## Proteins in conditioned medium of wild-type mouse primary astrocytes [1-487 of 3414]

Astrocytes were cultured from the brains of newborn wild-type mice, washed, and left overnight in serum-free medium, and the medium was then collected and analysed. The study looks for cell-surface proteins shed by the gelatinases MMP-2 and MMP-9, proteases that help leukocytes cross the astroglial border of the blood–brain barrier. Conditioned medium holds both truly secreted or shed proteins and intracellular proteins released from damaged or dying cells.

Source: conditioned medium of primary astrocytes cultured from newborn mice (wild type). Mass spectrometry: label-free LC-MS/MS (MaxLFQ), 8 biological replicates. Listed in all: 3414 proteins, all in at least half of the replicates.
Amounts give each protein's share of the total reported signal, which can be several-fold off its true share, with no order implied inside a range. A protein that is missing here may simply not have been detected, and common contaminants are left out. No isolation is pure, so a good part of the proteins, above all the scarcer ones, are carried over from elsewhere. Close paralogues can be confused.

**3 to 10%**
- Actb, Actin, cytoplasmic 1 [P60710]
- Igfbp2, Insulin-like growth factor-binding protein 2 [P47877]
- Vim, Vimentin [P20152]

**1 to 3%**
- Apoe, Apolipoprotein E [P08226]
- Ckb, Creatine kinase B-type [Q04447]
- Clu, Clusterin [Q06890]
- Col1a1, Collagen alpha-1(I) chain [P11087]
- Cpe, Carboxypeptidase E [Q00493]
- Eno1, Alpha-enolase [P17182]
- Flna, Filamin-A [Q8BTM8]
- Fn1, Fibronectin [P11276]
- Hspa8, Heat shock cognate 71 kDa protein [P63017]
- Sparc, SPARC [P07214]

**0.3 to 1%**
- Actn1, Alpha-actinin-1 [Q7TPR4]
- Actn4, Alpha-actinin-4 [P57780]
- Aldoa, Fructose-bisphosphate aldolase A [P05064]
- Anxa2, Annexin A2 [P07356]
- Anxa5, Annexin A5 [P48036]
- Calm3/Calm2/Calm1/…, Calmodulin-3 [P0DP28]
- Cfl1, Cofilin-1 [P18760]
- Col1a2, Collagen alpha-2(I) chain [Q01149]
- Cst3, Cystatin-C [P21460]
- Ctsb, Cathepsin B [P10605]
- Ctsd, Cathepsin D [P18242]
- Ddah1, N(G),N(G)-dimethylarginine dimethylaminohydrolase 1 [Q9CWS0]
- Dpysl2, Dihydropyrimidinase-related protein 2 [O08553]
- Eef1a1, Elongation factor 1-alpha 1 [P10126]
- Eef2, Elongation factor 2 [P58252]
- Flnb, Filamin-B [Q80X90]
- Gapdh, Glyceraldehyde-3-phosphate dehydrogenase [P16858]
- Gstm1, Glutathione S-transferase Mu 1 [P10649]
- Hsp90ab1, Heat shock protein HSP 90-beta [P11499]
- Ldha, L-lactate dehydrogenase A chain [P06151]
- Ldhb, L-lactate dehydrogenase B chain [P16125]
- Lgals1, Galectin-1 [P16045]
- Msn, Moesin [P26041]
- Myh10, Myosin-10 [Q61879]
- Myh9, Myosin-9 [Q8VDD5]
- Pgk1, Phosphoglycerate kinase 1 [P09411]
- Pkm, Pyruvate kinase PKM [P52480]
- Ppia, Peptidyl-prolyl cis-trans isomerase A [P17742]
- Prdx1, Peroxiredoxin-1 [P35700]
- Prdx6, Peroxiredoxin-6 [O08709]
- Psap, Prosaposin [Q61207]
- Rps27a/Uba52/Ubb/…, Ubiquitin-ribosomal protein eS31 fusion protein [P62983]
- Serpinf1, Pigment epithelium-derived factor [P97298]
- Sptan1, Spectrin alpha chain, non-erythrocytic 1 [P16546]
- Tagln, Transgelin [P37804]
- Thbs1, Thrombospondin-1 [P35441]
- Tkt, Transketolase [P40142]
- Tnc, Tenascin [Q80YX1]
- Tpm1, Tropomyosin alpha-1 chain [P58771]
- Tpm4, Tropomyosin alpha-4 chain [Q6IRU2]
- Tuba1a/Tuba3a, Tubulin alpha-1A chain [P68369]
- Tubb4b, Tubulin beta-4B chain [P68372]
- Vcl, Vinculin [Q64727]
- Vcp, Transitional endoplasmic reticulum ATPase [Q01853]
- Ywhae, 14-3-3 protein epsilon [P62259]
- Ywhaz, 14-3-3 protein zeta/delta [P63101]

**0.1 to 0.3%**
- Actg1, Actin, cytoplasmic 2 [P63260]
- Akap12, A-kinase anchor protein 12 [Q9WTQ5]
- Aldh1l1, Cytosolic 10-formyltetrahydrofolate dehydrogenase [Q8R0Y6]
- Anxa1, Annexin A1 [P10107]
- Anxa3, Annexin A3 [O35639]
- Anxa6, Annexin A6 [P14824]
- App, Amyloid-beta precursor protein [P12023]
- Arhgdia, Rho GDP-dissociation inhibitor 1 [Q99PT1]
- B2m, Beta-2-microglobulin [P01887]
- Bgn, Biglycan [P28653]
- C3, Complement C3 [P01027]
- Cap1, Adenylyl cyclase-associated protein 1 [P40124]
- Cdh2, Cadherin-2 [P15116]
- Cltc, Clathrin heavy chain 1 [Q68FD5]
- Cnn3, Calponin-3 [Q9DAW9]
- Col12a1, Collagen alpha-1(XII) chain [Q60847]
- Col3a1, Collagen alpha-1(III) chain [P08121]
- Col4a2, Collagen alpha-2(IV) chain [P08122]
- Col5a2, Collagen alpha-2(V) chain [Q3U962]
- Cp, Ceruloplasmin [Q61147]
- Dbi, Acyl-CoA-binding protein [P31786]
- Dstn, Destrin [Q9R0P5]
- Dync1h1, Cytoplasmic dynein 1 heavy chain 1 [Q9JHU4]
- Ecm1, Extracellular matrix protein 1 [Q61508]
- Eef1d, Elongation factor 1-delta [P57776]
- Eif4a1, Eukaryotic initiation factor 4A-I [P60843]
- Ezr, Ezrin [P26040]
- Fabp7, Fatty acid-binding protein, brain [P51880]
- Flnc, Filamin-C [Q8VHX6]
- Fscn1, Fascin [Q61553]
- Fstl1, Follistatin-related protein 1 [Q62356]
- Fth1, Ferritin heavy chain [P09528]
- Gdi2, Rab GDP dissociation inhibitor beta [Q61598]
- Gpi, Glucose-6-phosphate isomerase [P06745]
- Hnrnpa2b1, Heterogeneous nuclear ribonucleoproteins A2/B1 [O88569]
- Hnrnpk, Heterogeneous nuclear ribonucleoprotein K [P61979]
- Hsp90aa1, Heat shock protein HSP 90-alpha [P07901]
- Hspa4, Heat shock 70 kDa protein 4 [Q61316]
- Hspa5, Endoplasmic reticulum chaperone BiP [P20029]
- Hspg2, Basement membrane-specific heparan sulfate proteoglycan core protein [Q05793]
- Igfbp3, Insulin-like growth factor-binding protein 3 [P47878]
- Itm2b, Integral membrane protein 2B [O89051]
- Lmna, Prelamin-A/C [P48678]
- Lxn, Latexin [P70202]
- Lyz2/Lyz1, Lysozyme C-2 [P08905]
- Marcks, Myristoylated alanine-rich C-kinase substrate [P26645]
- Mdh1, Malate dehydrogenase, cytoplasmic [P14152]
- Mdh2, Malate dehydrogenase, mitochondrial [P08249]
- Myl12b, Myosin regulatory light chain 12B [Q3THE2]
- Myl6, Myosin light polypeptide 6 [Q60605]
- Ncan, Neurocan core protein [P55066]
- Ncl, Nucleolin [P09405]
- Nes, Nestin [Q6P5H2]
- Nid2, Nidogen-2 [O88322]
- Nme1, Nucleoside diphosphate kinase A [P15532]
- Nucb1, Nucleobindin-1 [Q02819]
- P4hb, Protein disulfide-isomerase [P09103]
- Pdia3, Protein disulfide-isomerase A3 [P27773]
- Pebp1, Phosphatidylethanolamine-binding protein 1 [P70296]
- Pfn1, Profilin-1 [P62962]
- Pgam1, Phosphoglycerate mutase 1 [Q9DBJ1]
- Pgd, 6-phosphogluconate dehydrogenase, decarboxylating [Q9DCD0]
- Pla2g7, Platelet-activating factor acetylhydrolase [Q60963]
- Plec, Plectin [Q9QXS1]
- Pltp, Phospholipid transfer protein [P55065]
- Prdx2, Peroxiredoxin-2 [Q61171]
- Prdx5, Peroxiredoxin-5, mitochondrial [P99029]
- Ptma, Prothymosin alpha [P26350]
- Pygb, Glycogen phosphorylase, brain form [Q8CI94]
- Rplp2, Large ribosomal subunit protein P2 [P99027]
- Serpina3n, Serine protease inhibitor A3N [Q91WP6]
- Serpine1, Plasminogen activator inhibitor 1 [P22777]
- Sfn, 14-3-3 protein sigma [O70456]
- Sod1, Superoxide dismutase [Cu-Zn] [P08228]
- Sod3, Extracellular superoxide dismutase [Cu-Zn] [O09164]
- Sparcl1, SPARC-like protein 1 [P70663]
- Spp1, Osteopontin [P10923]
- Sptbn1, Spectrin beta chain, non-erythrocytic 1 [Q62261]
- Tagln2, Transgelin-2 [Q9WVA4]
- Thbs2, Thrombospondin-2 [Q03350]
- Tln1, Talin-1 [P26039]
- Tpi1, Triosephosphate isomerase [P17751]
- Tpm3, Tropomyosin alpha-3 chain [P21107]
- Tubb2a, Tubulin beta-2A chain [Q7TMM9]
- Txn, Thioredoxin [P10639]
- Txnrd1, Thioredoxin reductase 1, cytoplasmic [Q9JMH6]
- Uba1, Ubiquitin-like modifier-activating enzyme 1 [Q02053]
- Uchl1, Ubiquitin carboxyl-terminal hydrolase isozyme L1 [Q9R0P9]
- Wdr1, WD repeat-containing protein 1 [O88342]
- Ywhab, 14-3-3 protein beta/alpha [Q9CQV8]
- Ywhag, 14-3-3 protein gamma [P61982]
- Ywhaq, 14-3-3 protein theta [P68254]

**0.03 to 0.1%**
- Aars1, Alanine--tRNA ligase, cytoplasmic [Q8BGQ7]
- Aco2, Aconitate hydratase, mitochondrial [Q99KI0]
- Actr3, Actin-related protein 3 [Q99JY9]
- Adam15, Disintegrin and metalloproteinase domain-containing protein 15 [O88839]
- Adh5, Alcohol dehydrogenase class-3 [P28474]
- Aebp1, Adipocyte enhancer-binding protein 1 [Q640N1]
- Ahcy, Adenosylhomocysteinase [P50247]
- Akr1a1, Aldo-keto reductase family 1 member A1 [Q9JII6]
- Akr1b1, Aldo-keto reductase family 1 member B1 [P45376]
- Aldh1a1, Aldehyde dehydrogenase 1A1 [P24549]
- Aldoc, Fructose-bisphosphate aldolase C [P05063]
- Anp32a, Acidic leucine-rich nuclear phosphoprotein 32 family member A [O35381]
- Ap2b1, AP-2 complex subunit beta [Q9DBG3]
- Ap3b1, AP-3 complex subunit beta-1 [Q9Z1T1]
- Arcn1, Coatomer subunit delta [Q5XJY5]
- Arf1/Arf3, ADP-ribosylation factor 1 [P84078]
- Arpc2, Actin-related protein 2/3 complex subunit 2 [Q9CVB6]
- Arpc4, Actin-related protein 2/3 complex subunit 4 [P59999]
- Asah1, Acid ceramidase [Q9WV54]
- Ass1, Argininosuccinate synthase [P16460]
- Atic, Bifunctional purine biosynthesis protein ATIC [Q9CWJ9]
- Atp1a1, Sodium/potassium-transporting ATPase subunit alpha-1 [Q8VDN2]
- Atp6ap1, V-type proton ATPase subunit S1 [Q9R1Q9]
- Bag3, BAG family molecular chaperone regulator 3 [Q9JLV1]
- Basp1, Brain acid soluble protein 1 [Q91XV3]
- Blvrb, Flavin reductase (NADPH) [Q923D2]
- Bmp1, Bone morphogenetic protein 1 [P98063]
- C1qc, Complement C1q subcomponent subunit C [Q02105]
- C1qtnf5, Complement C1q tumor necrosis factor-related protein 5 [Q8K479]
- Calr, Calreticulin [P14211]
- Calu, Calumenin [O35887]
- Cand1, Cullin-associated NEDD8-dissociated protein 1 [Q6ZQ38]
- Capn2, Calpain-2 catalytic subunit [O08529]
- Capza2, F-actin-capping protein subunit alpha-2 [P47754]
- Capzb, F-actin-capping protein subunit beta [P47757]
- Cct2, T-complex protein 1 subunit beta [P80314]
- Cct3, T-complex protein 1 subunit gamma [P80318]
- Cct4, T-complex protein 1 subunit delta [P80315]
- Cct5, T-complex protein 1 subunit epsilon [P80316]
- Cct6a, T-complex protein 1 subunit zeta [P80317]
- Cct7, T-complex protein 1 subunit eta [P80313]
- Cct8, T-complex protein 1 subunit theta [P42932]
- Cd109, CD109 antigen [Q8R422]
- Cdc42, Cell division control protein 42 homolog [P60766]
- Cfh, Complement factor H [P06909]
- Clic1, Chloride intracellular channel protein 1 [Q9Z1Q5]
- Clic4, Chloride intracellular channel protein 4 [Q9QYB1]
- Clstn1, Calsyntenin-1 [Q9EPL2]
- Cltb, Clathrin light chain B [Q6IRU5]
- Cndp2, Cytosolic non-specific dipeptidase [Q9D1A2]
- Cnn1, Calponin-1 [Q08091]
- Cnn2, Calponin-2 [Q08093]
- Col18a1, Collagen alpha-1(XVIII) chain [P39061]
- Col2a1, Collagen alpha-1(II) chain [P28481]
- Col4a1, Collagen alpha-1(IV) chain [P02463]
- Col5a1, Collagen alpha-1(V) chain [O88207]
- Col6a1, Collagen alpha-1(VI) chain [Q04857]
- Copa, Coatomer subunit alpha [Q8CIE6]
- Copb1, Coatomer subunit beta [Q9JIF7]
- Copb2, Coatomer subunit beta' [O55029]
- Copg1, Coatomer subunit gamma-1 [Q9QZE5]
- Cotl1, Coactosin-like protein [Q9CQI6]
- Crip2, Cysteine-rich protein 2 [Q9DCT8]
- Cs, Citrate synthase, mitochondrial [Q9CZU6]
- Cspg4, Chondroitin sulfate proteoglycan 4 [Q8VHY0]
- Csrp1, Cysteine and glycine-rich protein 1 [P97315]
- Cstb, Cystatin-B [Q62426]
- Ctsa, Lysosomal protective protein [P16675]
- Ctsl, Procathepsin L [P06797]
- Ctsz, Cathepsin Z [Q9WUU7]
- Cttn, Src substrate cortactin [Q60598]
- Dag1, Dystroglycan 1 [Q62165]
- Dars1, Aspartate--tRNA ligase, cytoplasmic [Q922B2]
- Ddb1, DNA damage-binding protein 1 [Q3U1J4]
- Dkk3, Dickkopf-related protein 3 [Q9QUN9]
- Dpysl3, Dihydropyrimidinase-related protein 3 [Q62188]
- Ecrg4, Augurin [Q99LS0]
- Eef1b, Elongation factor 1-beta [O70251]
- Eef1g, Elongation factor 1-gamma [Q9D8N0]
- Efemp2, EGF-containing fibulin-like extracellular matrix protein 2 [Q9WVJ9]
- Efhd2, EF-hand domain-containing protein D2 [Q9D8Y0]
- Eif2s3x/Eif2s3y, Eukaryotic translation initiation factor 2 subunit 3, X-linked [Q9Z0N1]
- Eif3a, Eukaryotic translation initiation factor 3 subunit A [P23116]
- Eif5a, Eukaryotic translation initiation factor 5A-1 [P63242]
- Eln, Elastin [P54320]
- Elob, Elongin-B [P62869]
- Epb41l2, Band 4.1-like protein 2 [O70318]
- Esd, S-formylglutathione hydrolase [Q9R0P3]
- Fabp5, Fatty acid-binding protein 5 [Q05816]
- Fasn, Fatty acid synthase [P19096]
- Fbln2, Fibulin-2 [P37889]
- Fbln5, Fibulin-5 [Q9WVH9]
- Fbn1, Fibrillin-1 [Q61554]
- Fbxo2, F-box only protein 2 [Q80UW2]
- Fhl1, Four and a half LIM domains protein 1 [P97447]
- Fkbp1a, Peptidyl-prolyl cis-trans isomerase FKBP1A [P26883]
- Fmod, Fibromodulin [P50608]
- Ftl1, Ferritin light chain 1 [P29391]
- G6pdx, Glucose-6-phosphate 1-dehydrogenase X [Q00612]
- Gclm, Glutamate--cysteine ligase regulatory subunit [O09172]
- Gdi1, Rab GDP dissociation inhibitor alpha [P50396]
- Gfap, Glial fibrillary acidic protein [P03995]
- Glod4, Glyoxalase domain-containing protein 4 [Q9CPV4]
- Gm2a, Ganglioside GM2 activator [Q60648]
- Gmfb, Glia maturation factor beta [Q9CQI3]
- Gnb1, Guanine nucleotide-binding protein G(I)/G(S)/G(T) subunit beta-1 [P62874]
- Got1, Aspartate aminotransferase, cytoplasmic [P05201]
- Got2, Aspartate aminotransferase, mitochondrial [P05202]
- Gsn, Gelsolin [P13020]
- Gsta4, Glutathione S-transferase A4 [P24472]
- Gstp1/Gstp2, Glutathione S-transferase P 1 [P19157]
- H2ac21/H2ax/Hist1h2ap/…, Histone H2A type 2-B [Q64522]
- H4c1, Histone H4 [P62806]
- Hdgf, Hepatoma-derived growth factor [P51859]
- Hexb, Beta-hexosaminidase subunit beta [P20060]
- Hist1h2bp/H2bc12/H2bc4/…, Histone H2B type 1-P [Q8CGP2]
- Hk1, Hexokinase-1 [P17710]
- Hnrnpa1, Heterogeneous nuclear ribonucleoprotein A1 [P49312]
- Hnrnph1, Heterogeneous nuclear ribonucleoprotein H [O35737]
- Hsp90b1, Endoplasmin [P08113]
- Hspa4l, Heat shock 70 kDa protein 4L [P48722]
- Hspb1, Heat shock protein beta-1 [P14602]
- Hspe1, 10 kDa heat shock protein, mitochondrial [Q64433]
- Hsph1, Heat shock protein 105 kDa [Q61699]
- Htra1, Serine protease HTRA1 [Q9R118]
- Ide, Insulin-degrading enzyme [Q9JHR7]
- Idh1, Isocitrate dehydrogenase [NADP] cytoplasmic [O88844]
- Igfbp4, Insulin-like growth factor-binding protein 4 [P47879]
- Igfbp5, Insulin-like growth factor-binding protein 5 [Q07079]
- Igfbp7, Insulin-like growth factor-binding protein 7 [Q61581]
- Ipo5, Importin-5 [Q8BKC5]
- Iqgap1, Ras GTPase-activating-like protein IQGAP1 [Q9JKF1]
- Kif3b, Kinesin-like protein KIF3B [Q61771]
- Kpnb1, Importin subunit beta-1 [P70168]
- Lama5, Laminin subunit alpha-5 [Q61001]
- Lamb2, Laminin subunit beta-2 [Q61292]
- Lamc1, Laminin subunit gamma-1 [P02468]
- Lasp1, LIM and SH3 domain protein 1 [Q61792]
- Lcp1, Plastin-2 [Q61233]
- Lgals3bp, Galectin-3-binding protein [Q07797]
- Lgmn, Legumain [O89017]
- Lmnb1, Lamin-B1 [P14733]
- Loxl1, Lysyl oxidase homolog 1 [P97873]
- Lpl, Lipoprotein lipase [P11152]
- Lrp1, Prolow-density lipoprotein receptor-related protein 1 [Q91ZX7]
- Lta4h, Leukotriene A-4 hydrolase [P24527]
- Macf1, Microtubule-actin cross-linking factor 1, isoforms 1/2/3/4 [Q9QXZ0]
- Map4, Microtubule-associated protein 4 [P27546]
- Mapk1, Mitogen-activated protein kinase 1 [P63085]
- Mapre1, Microtubule-associated protein RP/EB family member 1 [Q61166]
- Me1, NADP-dependent malic enzyme [P06801]
- Mfge8, Lactadherin [P21956]
- Mmp2, 72 kDa type IV collagenase [P33434]
- Mmp3, Stromelysin-1 [P28862]
- Mthfd1, C-1-tetrahydrofolate synthase, cytoplasmic [Q922D8]
- Mtpn, Myotrophin [P62774]
- Ncam1, Neural cell adhesion molecule 1 [P13595]
- Nherf1, Na(+)/H(+) exchange regulatory cofactor NHE-RF1 [P70441]
- Nid1, Nidogen-1 [P10493]
- Nme2, Nucleoside diphosphate kinase B [Q01768]
- Npepps, Puromycin-sensitive aminopeptidase [Q11011]
- Npm1, Nucleophosmin [Q61937]
- Nsfl1c, NSFL1 cofactor p47 [Q9CZ44]
- Nudc, Nuclear migration protein nudC [O35685]
- Ogn, Mimecan [Q62000]
- Pa2g4, Proliferation-associated protein 2G4 [P50580]
- Pabpc1, Polyadenylate-binding protein 1 [P29341]
- Pak2, Serine/threonine-protein kinase PAK 2 [Q8CIN4]
- Palld, Palladin [Q9ET54]
- Park7, Parkinson disease protein 7 homolog [Q99LX0]
- Pcbp1, Poly(rC)-binding protein 1 [P60335]
- Pcsk1n, ProSAAS [Q9QXV0]
- Pdcd6ip, Programmed cell death 6-interacting protein [Q9WU78]
- Pdia4, Protein disulfide-isomerase A4 [P08003]
- Pdia6, Protein disulfide-isomerase A6 [Q922R8]
- Pdlim5, PDZ and LIM domain protein 5 [Q8CI51]
- Pea15, Astrocytic phosphoprotein PEA-15 [Q62048]
- Pfkp, ATP-dependent 6-phosphofructokinase, platelet type [Q9WUA3]
- Pgls, 6-phosphogluconolactonase [Q9CQ60]
- Pgm1, Phosphoglucomutase-1 [Q9D0F9]
- Phgdh, D-3-phosphoglycerate dehydrogenase [Q61753]
- Pls3, Plastin-3 [Q99K51]
- Postn, Periostin [Q62009]
- Ppib, Peptidyl-prolyl cis-trans isomerase B [P24369]
- Ppp2r1a, Serine/threonine-protein phosphatase 2A 65 kDa regulatory subunit A alpha isoform [Q76MZ3]
- Prdx4, Peroxiredoxin-4 [O08807]
- Prelp, Prolargin [Q9JK53]
- Prep, Prolyl endopeptidase [Q9QUR6]
- Pros1, Vitamin K-dependent protein S [Q08761]
- Prss23, Serine protease 23 [Q9D6X6]
- Psat1, Phosphoserine aminotransferase [Q99K85]
- Psma1, Proteasome subunit alpha type-1 [Q9R1P4]
- Psma4, Proteasome subunit alpha type-4 [Q9R1P0]
- Psma5, Proteasome subunit alpha type-5 [Q9Z2U1]
- Psma6, Proteasome subunit alpha type-6 [Q9QUM9]
- Psma7, Proteasome subunit alpha type-7 [Q9Z2U0]
- Psmb1, Proteasome subunit beta type-1 [O09061]
- Psmb5, Proteasome subunit beta type-5 [O55234]
- Psmb6, Proteasome subunit beta type-6 [Q60692]
- Psmb7, Proteasome subunit beta type-7 [P70195]
- Psmc2, 26S proteasome regulatory subunit 7 [P46471]
- Psmd1, 26S proteasome non-ATPase regulatory subunit 1 [Q3TXS7]
- Psmd11, 26S proteasome non-ATPase regulatory subunit 11 [Q8BG32]
- Psmd2, 26S proteasome non-ATPase regulatory subunit 2 [Q8VDM4]
- Psmd3, 26S proteasome non-ATPase regulatory subunit 3 [P14685]
- Psmd6, 26S proteasome non-ATPase regulatory subunit 6 [Q99JI4]
- Ptprz1, Receptor-type tyrosine-protein phosphatase zeta [B9EKR1]
- Ptx3, Pentraxin-related protein PTX3 [P48759]
- Qsox1, Sulfhydryl oxidase 1 [Q8BND5]
- Rab11b/Rab11a, Ras-related protein Rab-11B [P46638]
- Rab1a, Ras-related protein Rab-1A [P62821]
- Rack1, Small ribosomal subunit protein RACK1 [P68040]
- Rad23b, UV excision repair protein RAD23 homolog B [P54728]
- Ran/Rasl2-9, GTP-binding nuclear protein Ran [P62827]
- Rdx, Radixin [P26043]
- Rida, 2-iminobutanoate/2-iminopropanoate deaminase [P52760]
- Rnh1, Ribonuclease inhibitor [Q91VI7]
- Rpl10a, Large ribosomal subunit protein uL1 [P53026]
- Rplp0, Large ribosomal subunit protein uL10 [P14869]
- Rps12, Small ribosomal subunit protein eS12 [P63323]
- Rps3, Small ribosomal subunit protein uS3 [P62908]
- Rpsa, Small ribosomal subunit protein uS2 [P14206]
- Rsu1, Ras suppressor protein 1 [Q01730]
- Rtn4, Reticulon-4 [Q99P72]
- S100a6, Protein S100-A6 [P14069]
- Scg3, Secretogranin-3 [P47867]
- Scrn1, Secernin-1 [Q9CZC8]
- Sdc4, Syndecan-4 [O35988]
- Septin11, Septin-11 [Q8C1B7]
- Septin2, Septin-2 [P42208]
- Septin7, Septin-7 [O55131]
- Septin9, Septin-9 [Q80UG5]
- Serpinb6, Serpin B6 [Q60854]
- Serpine2, Glia-derived nexin [Q07235]
- Serping1, Plasma protease C1 inhibitor [P97290]
- Serpinh1, Serpin H1 [P19324]
- Sh3bgrl, Adapter Sh3bgrl [Q9JJU8]
- Skp1, S-phase kinase-associated protein 1 [Q9WTX5]
- Snd1, Staphylococcal nuclease domain-containing protein 1 [Q78PY7]
- Sorbs2, Sorbin and SH3 domain-containing protein 2 [Q3UTJ2]
- St13, Hsc70-interacting protein [Q99L47]
- Stip1, Stress-induced-phosphoprotein 1 [Q60864]
- Stmn1, Stathmin [P54227]
- Strap, Serine-threonine kinase receptor-associated protein [Q9Z1Z2]
- Taldo1, Transaldolase [Q93092]
- Tcn2, Transcobalamin-2 [O88968]
- Tcp1, T-complex protein 1 subunit alpha [P11983]
- Tgfbi, Transforming growth factor-beta-induced protein ig-h3 [P82198]
- Timp1, Metalloproteinase inhibitor 1 [P12032]
- Timp2, Metalloproteinase inhibitor 2 [P25785]
- Tpm2, Tropomyosin beta chain [P58774]
- Tpt1, Translationally-controlled tumor protein [P63028]
- Tubb5, Tubulin beta-5 chain [P99024]
- Ube2n, Ubiquitin-conjugating enzyme E2 N [P61089]
- Ugp2, UTP--glucose-1-phosphate uridylyltransferase [Q91ZJ5]
- Usp5, Ubiquitin carboxyl-terminal hydrolase 5 [P56399]
- Vcam1, Vascular cell adhesion protein 1 [P29533]
- Vps35, Vacuolar protein sorting-associated protein 35 [Q9EQH3]
- Vwa5a, von Willebrand factor A domain-containing protein 5A [Q99KC8]
- Ywhah, 14-3-3 protein eta [P68510]
- Zyx, Zyxin [Q62523]

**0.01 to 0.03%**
- Actr1a, Alpha-centractin [P61164]
- Actr2, Actin-related protein 2 [P61161]
- Adss2, Adenylosuccinate synthetase isozyme 2 [P46664]
- Agrn, Agrin [A2ASQ1]
- Arpc1b, Actin-related protein 2/3 complex subunit 1B [Q9WV32]
- Atox1, Copper transport protein ATOX1 [O08997]
- Atp6v1a, V-type proton ATPase catalytic subunit A [P50516]
- C1qb, Complement C1q subcomponent subunit B [P14106]
- C4b, Complement C4-B [P01029]
- Capg, Macrophage-capping protein [P24452]
- Cfl2, Cofilin-2 [P45591]
- Chmp4b, Charged multivesicular body protein 4b [Q9D8B3]
- Cryab, Alpha-crystallin B chain [P23927]
- Ctnna1, Catenin alpha-1 [P26231]
- Cycs, Cytochrome c, somatic [P62897]
- Dctn1, Dynactin subunit 1 [O08788]
- Dnm2, Dynamin-2 [P39054]
- Eif2s1, Eukaryotic translation initiation factor 2 subunit 1 [Q6ZWX6]
- Eif3c, Eukaryotic translation initiation factor 3 subunit C [Q8R1B4]
- Eif3l, Eukaryotic translation initiation factor 3 subunit L [Q8QZY1]
- Eif4g1, Eukaryotic translation initiation factor 4 gamma 1 [Q6NZJ6]
- Epdr1, Mammalian ependymin-related protein 1 [Q99M71]
- Fermt2, Fermitin family homolog 2 [Q8CIB5]
- Fkbp4, Peptidyl-prolyl cis-trans isomerase FKBP4 [P30416]
- Fus, RNA-binding protein FUS [P56959]
- Gas6, Growth arrest-specific protein 6 [Q61592]
- Gclc, Glutamate--cysteine ligase catalytic subunit [P97494]
- Ggh, Gamma-glutamyl hydrolase [Q9Z0L8]
- Glo1, Lactoylglutathione lyase [Q9CPU0]
- Glrx3, Glutaredoxin-3 [Q9CQM9]
- Glul, Glutamine synthetase [P15105]
- Hars1, Histidine--tRNA ligase, cytoplasmic [Q61035]
- Hmox1, Heme oxygenase 1 [P14901]
- Hnrnpa3, Heterogeneous nuclear ribonucleoprotein A3 [Q8BG05]
- Kif5b, Kinesin-1 heavy chain [Q61768]
- Lama2, Laminin subunit alpha-2 [Q60675]
- Lbp, Lipopolysaccharide-binding protein [Q61805]
- Loxl2, Lysyl oxidase homolog 2 [P58022]
- Man2b1, Lysosomal alpha-mannosidase [O09159]
- Mgp, Matrix Gla protein [P19788]
- Mif, Macrophage migration inhibitory factor [P34884]
- Naca, Nascent polypeptide-associated complex subunit alpha [Q60817]
- Ndrg2, Protein NDRG2 [Q9QYG0]
- Oaf, Out at first protein homolog [Q8QZR4]
- Otub1, Ubiquitin thioesterase OTUB1 [Q7TQI3]
- Pcbp2, Poly(rC)-binding protein 2 [Q61990]
- Pcolce, Procollagen C-endopeptidase enhancer 1 [Q61398]
- Plod2, Procollagen-lysine,2-oxoglutarate 5-dioxygenase 2 [Q9R0B9]
- Pnp, Purine nucleoside phosphorylase [P23492]
- Ppp1ca, Serine/threonine-protein phosphatase PP1-alpha catalytic subunit [P62137]
- Prmt1, Protein arginine N-methyltransferase 1 [Q9JIF0]
- Psma3, Proteasome subunit alpha type-3 [O70435]
- Psmb4, Proteasome subunit beta type-4 [P99026]
- Psmc1, 26S proteasome regulatory subunit 4 [P62192]
- Psmc3, 26S proteasome regulatory subunit 6A [O88685]
- Psmc5, 26S proteasome regulatory subunit 8 [P62196]
- Psme1, Proteasome activator complex subunit 1 [P97371]
- Ptges3, Prostaglandin E synthase 3 [Q9R0Q7]
- Pxdn, Peroxidasin homolog [Q3UQ28]
- Rpl12, Large ribosomal subunit protein uL11 [P35979]
- Rpl7a, Large ribosomal subunit protein eL8 [P12970]
- Rps3a, Small ribosomal subunit protein eS1 [P97351]
- Sec31a, Protein transport protein Sec31A [Q3UPL0]
- Set, Protein SET [Q9EQU5]
- Sfpq, Splicing factor, proline- and glutamine-rich [Q8VIJ6]
- Sri, Sorcin [Q6P069]
- Tjp1, Tight junction protein 1 [P39447]
- Tmsb10, Thymosin beta-10 [Q6ZWY8]
- Tpp2, Tripeptidyl-peptidase 2 [Q64514]
- Twf1, Twinfilin-1 [Q91YR1]
- Txnl1, Thioredoxin-like protein 1 [Q8CDN6]
- Ube2l3, Ubiquitin-conjugating enzyme E2 L3 [P68037]
- Ube2v1, Ubiquitin-conjugating enzyme E2 variant 1 [Q9CZY3]
- Vars1, Valine--tRNA ligase [Q9Z1Q9]
- Vat1, Synaptic vesicle membrane protein VAT-1 homolog [Q62465]

Cytoskeletal proteins such as cytoplasmic actin, vimentin and filamins rank highest, beside classic astrocyte-secreted factors including IGFBP2, apolipoprotein E, clusterin, SPARC, cystatin C and tenascin. Collagen I chains and other matrix proteins suggest that fibroblast-like cells are also present, which is common in primary glial cultures. Abundant glycolytic enzymes and chaperones point to some release of cytoplasm into the medium. Values are each protein's share of the total measured signal, not absolute amounts.